**Bos taurus MAP6 (Microtubule associated protein 6)**

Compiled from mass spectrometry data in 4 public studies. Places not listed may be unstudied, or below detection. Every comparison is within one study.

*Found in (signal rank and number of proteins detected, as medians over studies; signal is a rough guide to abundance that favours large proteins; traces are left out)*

- arcuate nucleus [#76 of 4300 (1 study)]
- cerebral cortex [#240 of 1200 (1 study)]
- vitreous humor [#800 of 1200 (1 study)]

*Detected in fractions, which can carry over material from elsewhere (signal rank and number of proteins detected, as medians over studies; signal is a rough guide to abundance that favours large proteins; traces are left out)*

- rod outer segments, membranes [#600 of 2900 (1 study)]